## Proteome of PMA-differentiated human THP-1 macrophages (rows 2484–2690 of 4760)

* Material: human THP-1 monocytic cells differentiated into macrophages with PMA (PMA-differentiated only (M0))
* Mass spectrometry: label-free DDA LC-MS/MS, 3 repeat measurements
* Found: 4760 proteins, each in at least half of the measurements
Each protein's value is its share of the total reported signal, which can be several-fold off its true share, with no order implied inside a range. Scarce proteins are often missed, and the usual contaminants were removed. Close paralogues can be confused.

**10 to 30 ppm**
Gene	Protein name
AASDHPPT	L-aminoadipate-semialdehyde dehydrogenase-phosphopantetheinyl transferase
ACADS	Short-chain specific acyl-CoA dehydrogenase, mitochondrial
ADNP	Activity-dependent neuroprotector homeobox protein
ADPRS	ADP-ribosylhydrolase ARH3
AHCTF1	Protein ELYS
ALG5	Dolichyl-phosphate beta-glucosyltransferase
ALG6	Dolichyl pyrophosphate Man9GlcNAc2 alpha-1,3-glucosyltransferase
ALOX5AP	Arachidonate 5-lipoxygenase-activating protein
APAF1	Apoptotic protease-activating factor 1
AQR	RNA helicase aquarius
ARHGAP25	Rho GTPase-activating protein 25
ARL3	ADP-ribosylation factor-like protein 3
ARMC1	Armadillo repeat-containing protein 1
ARMC8	Armadillo repeat-containing protein 8
ARMT1	Damage-control phosphatase ARMT1
ASCC3	Activating signal cointegrator 1 complex subunit 3
ATP5MK	ATP synthase F(0) complex subunit k, mitochondrial
BAIAP2	BAR/IMD domain-containing adapter protein 2
BIRC6	Dual E2 ubiquitin-conjugating enzyme/E3 ubiquitin-protein ligase BIRC6
BUD31	Protein BUD31 homolog
BYSL	Bystin
C11orf54	Ester hydrolase C11orf54
C11orf98	Uncharacterized protein C11orf98
CASP8	Caspase-8
CCDC93	Coiled-coil domain-containing protein 93
CCS	Copper chaperone for superoxide dismutase
CD38	ADP-ribosyl cyclase/cyclic ADP-ribose hydrolase 1
CD40	Tumor necrosis factor receptor superfamily member 5
CEBPZ	CCAAT/enhancer-binding protein zeta
CGAS	Cyclic GMP-AMP synthase
CHMP7	Charged multivesicular body protein 7
CHP1	Calcineurin B homologous protein 1
CHRAC1	Chromatin accessibility complex protein 1
CLPTM1L	Lipid scramblase CLPTM1L
CNOT2	CCR4-NOT transcription complex subunit 2
COPS3	COP9 signalosome complex subunit 3
COX20	Cytochrome c oxidase assembly protein COX20, mitochondrial
CPSF4	Cleavage and polyadenylation specificity factor subunit 4
CRELD2	Protein disulfide isomerase CRELD2
CRK	Adapter molecule crk
CRYZ	Quinone oxidoreductase
CSTF1	Cleavage stimulation factor subunit 1
CYBC1	Cytochrome b-245 chaperone 1
DCUN1D1	DCN1-like protein 1
DCUN1D5	DCN1-like protein 5
DDX50	ATP-dependent RNA helicase DDX50
DERA	Deoxyribose-phosphate aldolase
DERL1	Derlin-1
DGKZ	Diacylglycerol kinase zeta
DHRS4	Dehydrogenase/reductase SDR family member 4
DHRS7	Dehydrogenase/reductase SDR family member 7
DNTTIP2	Deoxynucleotidyltransferase terminal-interacting protein 2
ELF1	ETS-related transcription factor Elf-1
EXOSC4	Exosome complex component RRP41
EXOSC7	Exosome complex component RRP42
EXOSC9	Exosome complex component RRP45
FCGR1A	High affinity immunoglobulin gamma Fc receptor I
FIS1	Mitochondrial fission 1 protein
FLOT2	Flotillin-2
FRMD4A	FERM domain-containing protein 4A
FTH1	Ferritin heavy chain
FXR2	RNA-binding protein FXR2
GADD45GIP1	Large ribosomal subunit protein mL64
GALNT2	Polypeptide N-acetylgalactosaminyltransferase 2
GBP5	Guanylate-binding protein 5
GET4	Golgi to ER traffic protein 4 homolog
GLB1	Beta-galactosidase
GLUL	Glutamine synthetase
GM2A	Ganglioside GM2 activator
GMPPA	Mannose-1-phosphate guanylyltransferase regulatory subunit alpha
GRSF1	G-rich sequence factor 1
GSK3A	Glycogen synthase kinase-3 alpha
GTF3C1	General transcription factor 3C polypeptide 1
HDHD2	Haloacid dehalogenase-like hydrolase domain-containing protein 2
HDHD5	Haloacid dehalogenase-like hydrolase domain-containing 5
HOMER3	Homer protein homolog 3
HS1BP3	HCLS1-binding protein 3
HSPBP1	Hsp70-binding protein 1
IFI30	Gamma-interferon-inducible lysosomal thiol reductase
IKBIP	Inhibitor of nuclear factor kappa-B kinase-interacting protein
IKBKB	Inhibitor of nuclear factor kappa-B kinase subunit beta
IREB2	Iron-responsive element-binding protein 2
ITGB5	Integrin beta-5
JUNB	Transcription factor JunB
LACC1	Purine nucleoside phosphorylase LACC1
LAMTOR2	Ragulator complex protein LAMTOR2
LIMD2	LIM domain-containing protein 2
LPL	Lipoprotein lipase
LSS	Lanosterol synthase
LUC7L	Putative RNA-binding protein Luc7-like 1
LYPLAL1	Lysophospholipase-like protein 1
LZIC	Protein LZIC
MAPKAPK3	MAP kinase-activated protein kinase 3
MAPRE2	Microtubule-associated protein RP/EB family member 2
MGAT1	Alpha-1,3-mannosyl-glycoprotein 2-beta-N-acetylglucosaminyltransferase
MGST1	Microsomal glutathione S-transferase 1
MIA3	Transport and Golgi organization protein 1 homolog
MIX23	Protein MIX23
MMTAG2	Multiple myeloma tumor-associated protein 2
MOB4	MOB-like protein phocein
MPG	DNA-3-methyladenine glycosylase
MRPL24	Large ribosomal subunit protein uL24m
MRPL3	Large ribosomal subunit protein uL3m
MRPL38	Large ribosomal subunit protein mL38
MRPL41	Large ribosomal subunit protein mL41
MRPL46	Large ribosomal subunit protein mL46
MRPL47	Large ribosomal subunit protein uL29m
MRPL9	Large ribosomal subunit protein bL9m
MTPAP	Poly(A) RNA polymerase, mitochondrial
MZT1	Mitotic-spindle organizing protein 1
NADK2	NAD kinase 2, mitochondrial
NCEH1	Neutral cholesterol ester hydrolase 1
NDUFA12	NADH dehydrogenase [ubiquinone] 1 alpha subcomplex subunit 12
NDUFA6	NADH dehydrogenase [ubiquinone] 1 alpha subcomplex subunit 6
NDUFB4	NADH dehydrogenase [ubiquinone] 1 beta subcomplex subunit 4
NDUFB7	NADH dehydrogenase [ubiquinone] 1 beta subcomplex subunit 7
NELFB	Negative elongation factor B
NIF3L1	NIF3-like protein 1
NIT1	Deaminated glutathione amidase
NOB1	RNA-binding protein NOB1
NOC2L	Nucleolar complex protein 2 homolog
NOP16	Nucleolar protein 16
NRBF2	Nuclear receptor-binding factor 2
NRBP1	Nuclear receptor-binding protein
NT5DC1	5'-nucleotidase domain-containing protein 1
OTULINL	Inactive ubiquitin thioesterase OTULINL
PAG1	Phosphoprotein associated with glycosphingolipid-enriched microdomains 1
PATL1	Protein PAT1 homolog 1
PEX19	Peroxisomal biogenesis factor 19
PGPEP1	Pyroglutamyl-peptidase 1
PIGT	GPI-anchor transamidase component PIGT
PIK3CD	Phosphatidylinositol 4,5-bisphosphate 3-kinase catalytic subunit delta isoform
PIK3R4	Phosphoinositide 3-kinase regulatory subunit 4
PNKP	Bifunctional polynucleotide phosphatase/kinase
POLR2E	DNA-directed RNA polymerases I, II, and III subunit RPABC1
PPFIA1	Liprin-alpha-1
PPIG	Peptidyl-prolyl cis-trans isomerase G
PPIL1	Peptidyl-prolyl cis-trans isomerase-like 1
PPP1R18	Phostensin
PRPSAP2	Phosphoribosyl pyrophosphate synthase-associated protein 2
PTGES2	Prostaglandin E synthase 2
PTPA	Serine/threonine-protein phosphatase 2A activator
PUM1	Pumilio homolog 1
RAB5A	Ras-related protein Rab-5A
RAB7B	Ras-related protein Rab-7b
RAP2C	Ras-related protein Rap-2c
RAPGEF1	Rap guanine nucleotide exchange factor 1
RBM26	RNA-binding protein 26
RBMS1	RNA-binding motif, single-stranded-interacting protein 1
RFTN1	Raftlin
RGS1	Regulator of G-protein signaling 1
RIDA	2-iminobutanoate/2-iminopropanoate deaminase
RNF114	E3 ubiquitin-protein ligase RNF114
RNF130	E3 ubiquitin-protein ligase RNF130
RNF20	E3 ubiquitin-protein ligase BRE1A
RNF40	E3 ubiquitin-protein ligase BRE1B
RRP1	Ribosomal RNA processing protein 1 homolog A
SAMD9L	Sterile alpha motif domain-containing protein 9-like
SAP18	Histone deacetylase complex subunit SAP18
SATB2	DNA-binding protein SATB2
SDC2	Syndecan-2
SERPINB6	Serpin B6
SETD1A	Histone-lysine N-methyltransferase SETD1A
SGTB	Small glutamine-rich tetratricopeptide repeat-containing protein beta
SLC16A1	Monocarboxylate transporter 1
SLC25A20	Mitochondrial carnitine/acylcarnitine carrier protein
SLC4A7	Sodium bicarbonate cotransporter 3
SLC67A1	Solute carrier family 67 member A1
SLU7	Pre-mRNA-splicing factor SLU7
SMAP1	Stromal membrane-associated protein 1
SNTB1	Beta-1-syntrophin
SNX8	Sorting nexin-8
SPCS1	Signal peptidase complex subunit 1
STAMBP	STAM-binding protein
STK11IP	Serine/threonine-protein kinase 11-interacting protein
TAB1	TGF-beta-activated kinase 1 and MAP3K7-binding protein 1
TARS2	Threonine--tRNA ligase, mitochondrial
TBC1D15	TBC1 domain family member 15
TBCD	Tubulin-specific chaperone D
TBK1	Serine/threonine-protein kinase TBK1
TERF2IP	Telomeric repeat-binding factor 2-interacting protein 1
TGOLN2	Trans-Golgi network integral membrane protein 2
TMEM165	Putative divalent cation/proton antiporter TMEM165
TMEM205	Transmembrane protein 205
TOMM5	Mitochondrial import receptor subunit TOM5 homolog
TRMT2A	tRNA (uracil-5-)-methyltransferase homolog A
TUBGCP3	Gamma-tubulin complex component 3
TUT7	Terminal uridylyltransferase 7
UBE2E2	Ubiquitin-conjugating enzyme E2 E2
UBE2G2	Ubiquitin-conjugating enzyme E2 G2
UBE2R2	Ubiquitin-conjugating enzyme E2 R2
UBE3A	Ubiquitin-protein ligase E3A
UBFD1	Ubiquitin domain-containing protein UBFD1
UBQLN2	Ubiquilin-2
USP4	Ubiquitin carboxyl-terminal hydrolase 4
USP8	Ubiquitin carboxyl-terminal hydrolase 8
VAMP7	Vesicle-associated membrane protein 7
VPS26B	Vacuolar protein sorting-associated protein 26B
VPS33B	Vacuolar protein sorting-associated protein 33B
VPS36	Vacuolar protein-sorting-associated protein 36
WASHC4	WASH complex subunit 4
YTHDF2	YTH domain-containing family protein 2
ZC3H14	Zinc finger CCCH domain-containing protein 14
ZFP91	E3 ubiquitin-protein ligase ZFP91
ZNF281	Zinc finger protein 281
ZNF326	DBIRD complex subunit ZNF326
ZNFX1	NFX1-type zinc finger-containing protein 1